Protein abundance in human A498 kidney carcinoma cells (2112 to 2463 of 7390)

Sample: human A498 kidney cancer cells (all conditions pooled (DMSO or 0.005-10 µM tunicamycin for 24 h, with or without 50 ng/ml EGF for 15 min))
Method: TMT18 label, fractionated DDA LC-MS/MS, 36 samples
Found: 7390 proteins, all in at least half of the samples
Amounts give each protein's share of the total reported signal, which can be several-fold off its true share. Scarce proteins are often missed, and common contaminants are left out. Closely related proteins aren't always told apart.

Peptidylprolyl isomerase domain and WD repeat-containing protein 1 (PPWD1): 110 ppm; Cellular retinoic acid-binding protein 2 (CRABP2): 110 ppm; Cytochrome c (CYCS): 110 ppm; Ribosomal protein S6 kinase alpha-1 (RPS6KA1): 110 ppm; Neurabin-2 (PPP1R9B): 110 ppm; RNA-binding protein 8A (RBM8A): 110 ppm; Platelet-activating factor acetylhydrolase IB subunit alpha1 (PAFAH1B3): 110 ppm; Mitofusin-2 (MFN2): 110 ppm; Sideroflexin-3 (SFXN3): 110 ppm; Caspase-8 (CASP8): 110 ppm; Nuclear receptor coactivator 5 (NCOA5): 110 ppm; Kinetochore-associated protein 1 (KNTC1): 110 ppm; Coiled-coil domain-containing protein 50 (CCDC50): 110 ppm; Ubiquitin conjugation factor E4 A (UBE4A): 110 ppm; NADH dehydrogenase [ubiquinone] 1 alpha subcomplex subunit 9, mitochondrial (NDUFA9): 110 ppm; NADH dehydrogenase [ubiquinone] 1 alpha subcomplex subunit 10, mitochondrial (NDUFA10): 110 ppm; S-formylglutathione hydrolase (ESD): 110 ppm; Chromobox protein homolog 1 (CBX1): 110 ppm; Prefoldin subunit 1 (PFDN1): 110 ppm; C-Maf-inducing protein (CMIP): 110 ppm; Prefoldin subunit 2 (PFDN2): 110 ppm; Endoplasmic reticulum mannosyl-oligosaccharide 1,2-alpha-mannosidase (MAN1B1): 110 ppm; Serine/threonine-protein phosphatase CPPED1 (CPPED1): 110 ppm; Proteasome subunit beta type-4 (PSMB4): 110 ppm; Pyruvate dehydrogenase phosphatase regulatory subunit, mitochondrial (PDPR): 110 ppm; GPI-anchor transamidase component PIGT (PIGT): 110 ppm; CAAX prenyl protease 1 homolog (ZMPSTE24): 110 ppm; Cytochrome b-c1 complex subunit 8 (UQCRQ): 110 ppm; F-BAR domain only protein 2 (FCHO2): 110 ppm; Thiosulfate sulfurtransferase (TST): 110 ppm.
U3 small nucleolar RNA-associated protein 4 homolog (UTP4): 110 ppm; Enhancer of mRNA-decapping protein 3 (EDC3): 110 ppm; Conserved oligomeric Golgi complex subunit 3 (COG3): 110 ppm; Diablo IAP-binding mitochondrial protein (DIABLO): 110 ppm; Ras-related protein Rap-1A (RAP1A): 110 ppm; Mitogen-activated protein kinase 3 (MAPK3): 110 ppm; ATP-binding cassette sub-family F member 3 (ABCF3): 110 ppm; Translocator protein (TSPO): 110 ppm; Putative divalent cation/proton antiporter TMEM165 (TMEM165): 110 ppm; Large ribosomal subunit protein mL45 (MRPL45): 110 ppm; PRKC apoptosis WT1 regulator protein (PAWR): 110 ppm; mRNA cap guanine-N(7) methyltransferase (RNMT): 110 ppm; RNA-binding protein FXR2 (FXR2): 110 ppm; WD repeat-containing protein 70 (WDR70): 110 ppm; Carnitine O-palmitoyltransferase 2, mitochondrial (CPT2): 110 ppm; Small ribosomal subunit protein uS14 (RPS29): 100 ppm; Mini-chromosome maintenance complex-binding protein (MCMBP): 100 ppm; V-type proton ATPase subunit H (ATP6V1H): 100 ppm; Misshapen-like kinase 1 (MINK1): 100 ppm; Dolichol-phosphate mannosyltransferase subunit 1 (DPM1): 100 ppm; Coiled-coil domain-containing protein 124 (CCDC124): 100 ppm; SRSF protein kinase 2 (SRPK2): 100 ppm; ATP-dependent RNA helicase DDX50 (DDX50): 100 ppm; RNA-binding protein with serine-rich domain 1 (RNPS1): 100 ppm; Pre-mRNA-splicing factor RBM22 (RBM22): 100 ppm; Dynactin subunit 3 (DCTN3): 100 ppm; Cytochrome c oxidase subunit 6B1 (COX6B1): 100 ppm; Dynein light chain roadblock-type 1 (DYNLRB1): 100 ppm; Neuronal cell adhesion molecule (NRCAM): 100 ppm; NIF3-like protein 1 (NIF3L1): 100 ppm.
Mitochondrial import receptor subunit TOM34 (TOMM34): 100 ppm; DnaJ homolog subfamily A member 3, mitochondrial (DNAJA3): 100 ppm; Maestro heat-like repeat-containing protein family member 1 (MROH1): 100 ppm; Non-histone chromosomal protein HMG-14 (HMGN1): 100 ppm; Nibrin (NBN): 100 ppm; ATPase MORC2 (MORC2): 100 ppm; Phosphoinositide 3-kinase adapter protein 1 (PIK3AP1): 100 ppm; ATP-dependent RNA helicase DDX54 (DDX54): 100 ppm; DnaJ homolog subfamily B member 12 (DNAJB12): 100 ppm; Metalloreductase STEAP3 (STEAP3): 100 ppm; Peptidyl-prolyl cis-trans isomerase FKBP3 (FKBP3): 100 ppm; CCR4-NOT transcription complex subunit 3 (CNOT3): 100 ppm; Phosphorylase b kinase regulatory subunit alpha, skeletal muscle isoform (PHKA1): 100 ppm; Protein polybromo-1 (PBRM1): 100 ppm; Small ribosomal subunit protein uS9m (MRPS9): 100 ppm; RNA 3'-terminal phosphate cyclase (RTCA): 100 ppm; Small acidic protein (SMAP): 100 ppm; Focadhesin (FOCAD): 100 ppm; Polymerase delta-interacting protein 2 (POLDIP2): 100 ppm; Cohesin subunit SA-2 (STAG2): 100 ppm; 26S proteasome non-ATPase regulatory subunit 9 (PSMD9): 100 ppm; GDP-L-fucose synthase (GFUS): 100 ppm; Nucleolar protein 11 (NOL11): 100 ppm; PHD finger-like domain-containing protein 5A (PHF5A): 100 ppm; Serine/arginine-rich splicing factor 11 (SRSF11): 100 ppm; sn-1-specific diacylglycerol lipase ABHD11 (ABHD11): 100 ppm; Tyrosine-protein phosphatase non-receptor type 23 (PTPN23): 100 ppm; Fatty acyl-CoA reductase 1 (FAR1): 100 ppm; Heterogeneous nuclear ribonucleoprotein H2 (HNRNPH2): 100 ppm; N-acetyl-D-glucosamine kinase (NAGK): 100 ppm.
Telomerase RNA component interacting RNase (TRIR): 100 ppm; Solute carrier family 12 member 4 (SLC12A4): 100 ppm; Crooked neck-like protein 1 (CRNKL1): 100 ppm; E3 ubiquitin-protein ligase TRIM21 (TRIM21): 100 ppm; 5'-nucleotidase domain-containing protein 3 (NT5DC3): 100 ppm; Citron Rho-interacting kinase (CIT): 100 ppm; Phosphoinositide 3-kinase regulatory subunit 4 (PIK3R4): 100 ppm; TBC1 domain family member 9B (TBC1D9B): 100 ppm; E3 ubiquitin-protein ligase HECTD3 (HECTD3): 100 ppm; Kinase D-interacting substrate of 220 kDa (KIDINS220): 100 ppm; Proteasome subunit beta type-6 (PSMB6): 100 ppm; Leucine-rich repeat-containing protein 40 (LRRC40): 100 ppm; Electrogenic sodium bicarbonate cotransporter 1 (SLC4A4): 100 ppm; High mobility group protein HMG-I/HMG-Y (HMGA1): 100 ppm; Integrator complex subunit 3 (INTS3): 100 ppm; Calcineurin subunit B type 1 (PPP3R1): 100 ppm; Large ribosomal subunit protein mL39 (MRPL39): 100 ppm; Actin-like protein 6A (ACTL6A): 100 ppm; Tax1-binding protein 1 (TAX1BP1): 100 ppm; Actin-related protein 10 (ACTR10): 100 ppm; Damage-control phosphatase ARMT1 (ARMT1): 100 ppm; UBX domain-containing protein 1 (UBXN1): 100 ppm; Translocation protein SEC62 (SEC62): 100 ppm; Pleckstrin homology domain-containing family A member 2 (PLEKHA2): 100 ppm; TBC1 domain family member 15 (TBC1D15): 100 ppm; Midasin (MDN1): 100 ppm; Transcription intermediary factor 1-alpha (TRIM24): 100 ppm; E3 ubiquitin-protein ligase NEDD4 (NEDD4): 100 ppm; Inactive C-alpha-formylglycine-generating enzyme 2 (SUMF2): 100 ppm; Serine/threonine-protein kinase 10 (STK10): 100 ppm.
Exocyst complex component 5 (EXOC5): 100 ppm; U1 small nuclear ribonucleoprotein A (SNRPA): 100 ppm; Trafficking protein particle complex subunit 9 (TRAPPC9): 100 ppm; H/ACA ribonucleoprotein complex subunit 1 (GAR1): 100 ppm; Synaptobrevin homolog YKT6 (YKT6): 100 ppm; Large subunit GTPase 1 homolog (LSG1): 100 ppm; Signal peptide peptidase (HM13): 100 ppm; FERM domain-containing protein 4A (FRMD4A): 100 ppm; Pleiotropic regulator 1 (PLRG1): 100 ppm; Protein transport protein Sec24A (SEC24A): 100 ppm; Phosphoribosyl pyrophosphate synthase-associated protein 1 (PRPSAP1): 100 ppm; Monofunctional C1-tetrahydrofolate synthase, mitochondrial (MTHFD1L): 100 ppm; Zinc finger C2HC domain-containing protein 1A (ZC2HC1A): 100 ppm; BRCA2 and CDKN1A-interacting protein (BCCIP): 100 ppm; Phosphofurin acidic cluster sorting protein 1 (PACS1): 100 ppm; Deaminated glutathione amidase (NIT1): 100 ppm; Thioredoxin domain-containing protein 12 (TXNDC12): 100 ppm; Abl interactor 1 (ABI1): 100 ppm; Bystin (BYSL): 100 ppm; WD repeat-containing protein 75 (WDR75): 100 ppm; Immunoglobulin-binding protein 1 (IGBP1): 99 ppm; DNA-directed RNA polymerases I, II, and III subunit RPABC1 (POLR2E): 99 ppm; Centromere/kinetochore protein zw10 homolog (ZW10): 99 ppm; TIP41-like protein (TIPRL): 99 ppm; Calcium/calmodulin-dependent protein kinase type II subunit gamma (CAMK2G): 99 ppm; UBX domain-containing protein 4 (UBXN4): 99 ppm; Kinesin-like protein KIF11 (KIF11): 99 ppm; General transcription factor 3C polypeptide 2 (GTF3C2): 99 ppm; Beta-glucuronidase (GUSB): 99 ppm; Vacuolar protein sorting-associated protein 4A (VPS4A): 99 ppm.
Ribonucleoprotein PTB-binding 1 (RAVER1): 99 ppm; Nonsense-mediated mRNA decay factor SMG8 (SMG8): 99 ppm; CXXC motif containing zinc binding protein (CZIB): 99 ppm; Rho guanine nucleotide exchange factor 6 (ARHGEF6): 98 ppm; Vacuolar protein sorting-associated protein 41 homolog (VPS41): 98 ppm; Death-associated protein 1 (DAP): 98 ppm; Exocyst complex component 8 (EXOC8): 98 ppm; Protein CIP2A (CIP2A): 98 ppm; Axin interactor, dorsalization-associated protein (AIDA): 98 ppm; Periodic tryptophan protein 1 homolog (PWP1): 98 ppm; Dolichyl-diphosphooligosaccharide--protein glycosyltransferase subunit STT3A (STT3A): 98 ppm; Proteasome activator complex subunit 4 (PSME4): 98 ppm; Cleavage and polyadenylation specificity factor subunit 5 (NUDT21): 98 ppm; Arfaptin-1 (ARFIP1): 98 ppm; Heat shock protein beta-8 (HSPB8): 98 ppm; Aldehyde dehydrogenase family 16 member A1 (ALDH16A1): 98 ppm; U3 small nucleolar ribonucleoprotein protein MPP10 (MPHOSPH10): 98 ppm; Nucleolar GTP-binding protein 2 (GNL2): 98 ppm; Rootletin (CROCC): 98 ppm; Vacuolar protein sorting-associated protein 51 homolog (VPS51): 98 ppm; 7SK snRNA methylphosphate capping enzyme (MEPCE): 98 ppm; Kinesin light chain 3 (KLC3): 98 ppm; Golgi SNAP receptor complex member 1 (GOSR1): 98 ppm; Mannose-1-phosphate guanylyltransferase regulatory subunit alpha (GMPPA): 97 ppm; Calmodulin-regulated spectrin-associated protein 3 (CAMSAP3): 97 ppm; Myeloid leukemia factor 2 (MLF2): 97 ppm; CD63 antigen (CD63): 97 ppm; GTP:AMP phosphotransferase AK3, mitochondrial (AK3): 97 ppm; Exocyst complex component 6B (EXOC6B): 97 ppm; Putative protein-lysine deacylase ABHD14B (ABHD14B): 97 ppm.
NADH dehydrogenase [ubiquinone] 1 alpha subcomplex subunit 7 (NDUFA7): 97 ppm; Translocon-associated protein subunit delta (SSR4): 97 ppm; Lipoamide acyltransferase component of branched-chain alpha-keto acid dehydrogenase complex, mitochondrial (DBT): 97 ppm; Aldo-keto reductase family 1 member D1 (AKR1D1): 97 ppm; Arginine and glutamate-rich protein 1 (ARGLU1): 97 ppm; U3 small nucleolar RNA-associated protein 18 homolog (UTP18): 97 ppm; Ribosome biogenesis regulatory protein homolog (RRS1): 97 ppm; Signal peptidase complex subunit 2 (SPCS2): 97 ppm; GDP-fucose protein O-fucosyltransferase 2 (POFUT2): 97 ppm; dCTP pyrophosphatase 1 (DCTPP1): 97 ppm; Large ribosomal subunit protein uL1m (MRPL1): 97 ppm; Melanoma inhibitory activity protein 2 (MIA2): 96 ppm; NADH dehydrogenase [ubiquinone] iron-sulfur protein 3, mitochondrial (NDUFS3): 96 ppm; Transcriptional repressor NF-X1 (NFX1): 96 ppm; Oxaloacetate tautomerase FAHD2A, mitochondrial (FAHD2A/FAHD2B): 96 ppm; Armadillo repeat-containing X-linked protein 3 (ARMCX3): 96 ppm; La-related protein 4B (LARP4B): 96 ppm; Golgi phosphoprotein 3 (GOLPH3): 96 ppm; PHD finger protein 6 (PHF6): 96 ppm; Interferon-inducible double-stranded RNA-dependent protein kinase activator A (PRKRA): 96 ppm; Integrin beta-5 (ITGB5): 96 ppm; Methylthioribulose-1-phosphate dehydratase (APIP): 96 ppm; Cell cycle progression protein 1 (CCPG1): 96 ppm; V-type proton ATPase 116 kDa subunit a 1 (ATP6V0A1): 96 ppm; Triokinase/FMN cyclase (TKFC): 96 ppm; Nuclear ubiquitous casein and cyclin-dependent kinase substrate 1 (NUCKS1): 96 ppm; Echinoderm microtubule-associated protein-like 1 (EML1): 96 ppm; TBC1 domain family member 10B (TBC1D10B): 96 ppm; Eukaryotic translation initiation factor 4 gamma 3 (EIF4G3): 95 ppm; TBC1 domain family member 13 (TBC1D13): 95 ppm.
Putative hydrolase DDAH2 (DDAH2): 95 ppm; Small ribosomal subunit protein mS23 (MRPS23): 95 ppm; Pre-mRNA-splicing factor CWC22 homolog (CWC22): 95 ppm; Enoyl-CoA delta isomerase 2 (ECI2): 95 ppm; DNA excision repair protein ERCC-5 (ERCC5): 95 ppm; Caspase recruitment domain-containing protein 11 (CARD11): 95 ppm; Erlin-1 (ERLIN1): 95 ppm; U6 snRNA-associated Sm-like protein LSm4 (LSM4): 95 ppm; KN motif and ankyrin repeat domain-containing protein 2 (KANK2): 95 ppm; Nucleoporin NUP35 (NUP35): 95 ppm; NF-X1-type zinc finger protein NFXL1 (NFXL1): 95 ppm; DBIRD complex subunit ZNF326 (ZNF326): 95 ppm; Vacuolar protein sorting-associated protein 11 homolog (VPS11): 94 ppm; RNA-binding protein EWS (EWSR1): 94 ppm; ATP-dependent RNA helicase SUPV3L1, mitochondrial (SUPV3L1): 94 ppm; Threonine--tRNA ligase, mitochondrial (TARS2): 94 ppm; Neuropilin-1 (NRP1): 94 ppm; eEF1A lysine and N-terminal methyltransferase (METTL13): 94 ppm; WD repeat and FYVE domain-containing protein 1 (WDFY1): 94 ppm; Ras-related protein R-Ras (RRAS): 94 ppm; Serine/threonine-protein phosphatase 6 regulatory subunit 1 (PPP6R1): 94 ppm; WD repeat-containing protein 81 (WDR81): 94 ppm; Serine/threonine-protein phosphatase 1 regulatory subunit 10 (PPP1R10): 94 ppm; Huntingtin-interacting protein 1-related protein (HIP1R): 94 ppm; Serine/threonine-protein kinase DCLK1 (DCLK1): 94 ppm; Microfibrillar-associated protein 1 (MFAP1): 94 ppm; Protein PAXX (PAXX): 94 ppm; Exonuclease 3'-5' domain-containing protein 2 (EXD2): 94 ppm; SR-related and CTD-associated factor 4 (SCAF4): 94 ppm; TBC1 domain family member 23 (TBC1D23): 94 ppm.
Nuclear pore glycoprotein p62 (NUP62): 94 ppm; Isoamyl acetate-hydrolyzing esterase 1 homolog (IAH1): 93 ppm; Numb-like protein (NUMBL): 93 ppm; Ras-related protein Rab-35 (RAB35): 93 ppm; Dematin (DMTN): 93 ppm; Homogentisate 1,2-dioxygenase (HGD): 93 ppm; SH3 domain-binding protein 4 (SH3BP4): 93 ppm; Serine/threonine-protein kinase TBK1 (TBK1): 93 ppm; Metaxin-2 (MTX2): 93 ppm; Ribosome biogenesis protein WDR12 (WDR12): 93 ppm; MYG1 exonuclease (MYG1): 93 ppm; Copper transport protein ATOX1 (ATOX1): 93 ppm; Conserved oligomeric Golgi complex subunit 6 (COG6): 93 ppm; Tumor necrosis factor alpha-induced protein 2 (TNFAIP2): 93 ppm; Endoplasmic reticulum junction formation protein lunapark (LNPK): 93 ppm; Beta-galactosidase (GLB1): 93 ppm; Nuclear RNA export factor 1 (NXF1): 93 ppm; Endonuclease/exonuclease/phosphatase family domain-containing protein 1 (EEPD1): 93 ppm; Protein S100-A13 (S100A13): 92 ppm; DNA-directed RNA polymerase I subunit RPA2 (POLR1B): 92 ppm; Histone-lysine N-methyltransferase SETD7 (SETD7): 92 ppm; PDZ domain-containing protein GIPC1 (GIPC1): 92 ppm; Activating signal cointegrator 1 (TRIP4): 92 ppm; Translational activator of cytochrome c oxidase 1 (TACO1): 92 ppm; La-related protein 4 (LARP4): 92 ppm; Unconventional myosin-Id (MYO1D): 92 ppm; Small ubiquitin-related modifier 1 (SUMO1): 92 ppm; Mitogen-activated protein kinase kinase kinase 20 (MAP3K20): 92 ppm; Inosine triphosphate pyrophosphatase (ITPA): 92 ppm; tRNA (guanine(27)-N(2))-dimethyltransferase (TRMT1L): 92 ppm.
RNA-binding protein 47 (RBM47): 92 ppm; Pseudouridylate synthase 1 homolog (PUS1): 92 ppm; Isochorismatase domain-containing protein 2 (ISOC2): 92 ppm; Trans-Golgi network integral membrane protein 2 (TGOLN2): 92 ppm; Trafficking protein particle complex subunit 8 (TRAPPC8): 92 ppm; TBC1 domain family member 5 (TBC1D5): 91 ppm; PHD finger protein 14 (PHF14): 91 ppm; NPC intracellular cholesterol transporter 1 (NPC1): 91 ppm; Pre-mRNA-splicing factor SPF27 (BCAS2): 91 ppm; Kinesin-like protein KIF1C (KIF1C): 91 ppm; Prolyl endopeptidase-like (PREPL): 91 ppm; La-related protein 7 (LARP7): 91 ppm; RNA-binding protein with multiple splicing (RBPMS): 91 ppm; Sorting nexin-12 (SNX12): 91 ppm; Disintegrin and metalloproteinase domain-containing protein 17 (ADAM17): 91 ppm; Cyclin-dependent kinase 11B (CDK11B/CDK11A): 91 ppm; Glycogen synthase kinase-3 beta (GSK3B): 91 ppm; GTPase NRas (NRAS): 91 ppm; Transcriptional repressor p66-beta (GATAD2B): 91 ppm; Protein dispatched homolog 2 (DISP2): 91 ppm; Small ribosomal subunit protein mS39 (PTCD3): 91 ppm; General transcription factor 3C polypeptide 5 (GTF3C5): 91 ppm; Large ribosomal subunit protein mL43 (MRPL43): 91 ppm; Zinc finger CCCH domain-containing protein 13 (ZC3H13): 91 ppm; Serine/threonine-protein phosphatase 2A catalytic subunit beta isoform (PPP2CB): 91 ppm; Zinc finger protein 281 (ZNF281): 91 ppm; Mitochondrial Rho GTPase 2 (RHOT2): 91 ppm; Large ribosomal subunit protein mL44 (MRPL44): 90 ppm; Pre-mRNA 3'-end-processing factor FIP1 (FIP1L1): 90 ppm; Lipid droplet-regulating VLDL assembly factor AUP1 (AUP1): 90 ppm.
Alanine aminotransferase 2 (GPT2): 90 ppm; U2 small nuclear ribonucleoprotein B'' (SNRPB2): 90 ppm; Neurofibromin (NF1): 90 ppm; Ubiquitin domain-containing protein UBFD1 (UBFD1): 90 ppm; Nucleobindin-1 (NUCB1): 90 ppm; Protein FAM13A (FAM13A): 90 ppm; Apoptosis-stimulating of p53 protein 2 (TP53BP2): 90 ppm; Polyadenylate-binding protein 2 (PABPN1/BCL2L2): 90 ppm; ADP-ribosylation factor-like protein 3 (ARL3): 90 ppm; Dynein axonemal assembly factor 5 (DNAAF5): 90 ppm; Cadherin-6 (CDH6): 90 ppm; Small ribosomal subunit protein mS27 (MRPS27): 90 ppm; Cell growth-regulating nucleolar protein (LYAR): 90 ppm; Tetratricopeptide repeat protein 27 (TTC27): 90 ppm; Neurobeachin-like protein 1 (NBEAL1): 90 ppm; Kinesin-like protein KIF13B (KIF13B): 90 ppm; Guanine nucleotide-exchange factor SEC12 (PREB): 89 ppm; mRNA decay activator protein ZFP36L1 (ZFP36L1): 89 ppm; Small ribosomal subunit protein eS27 (RPS27): 89 ppm; Procathepsin L (CTSL): 89 ppm; Serine/threonine-protein kinase PAK 4 (PAK4): 89 ppm; Queuosine 5'-phosphate N-glycosylase/hydrolase (QNG1): 89 ppm; Y-box-binding protein 3 (YBX3): 89 ppm; Endoplasmic reticulum lectin 1 (ERLEC1): 89 ppm; Cancer-related nucleoside-triphosphatase (NTPCR): 89 ppm; Target of Myb1 membrane trafficking protein (TOM1): 89 ppm; Multiple inositol polyphosphate phosphatase 1 (MINPP1): 89 ppm; Retinoid-inducible serine carboxypeptidase (SCPEP1): 89 ppm; Zinc finger CCCH domain-containing protein 7B (ZC3H7B): 89 ppm; ATP-dependent RNA helicase DHX8 (DHX8): 89 ppm.
Insulin-like growth factor-binding protein 7 (IGFBP7): 89 ppm; Translation initiation factor eIF2B subunit gamma (EIF2B3): 89 ppm; HCLS1-binding protein 3 (HS1BP3): 89 ppm; NEDD8-activating enzyme E1 regulatory subunit (NAE1): 89 ppm; Sorting nexin-4 (SNX4): 89 ppm; Reticulocalbin-2 (RCN2): 89 ppm; Acyl-protein thioesterase 2 (LYPLA2): 89 ppm; Eukaryotic translation initiation factor 4E type 2 (EIF4E2): 88 ppm; BTB/POZ domain-containing protein KCTD3 (KCTD3): 88 ppm; Fibronectin (FN1): 88 ppm; Lysophosphatidylserine lipase ABHD12 (ABHD12): 88 ppm; 14 kDa phosphohistidine phosphatase (PHPT1): 88 ppm; Collagen alpha-1(V) chain (COL5A1): 88 ppm; Wolframin (WFS1): 88 ppm; Peptidyl-prolyl cis-trans isomerase FKBP8 (FKBP8): 88 ppm; A-kinase anchor protein 8 (AKAP8): 88 ppm; Coiled-coil domain-containing protein 22 (CCDC22): 88 ppm; Mitochondrial glutamate carrier 1 (SLC25A22): 88 ppm; Nucleolar complex protein 3 homolog (NOC3L): 88 ppm; AP-3 complex subunit sigma-1 (AP3S1): 88 ppm; Syndecan-1 (SDC1): 88 ppm; Synaptosomal-associated protein 23 (SNAP23): 88 ppm.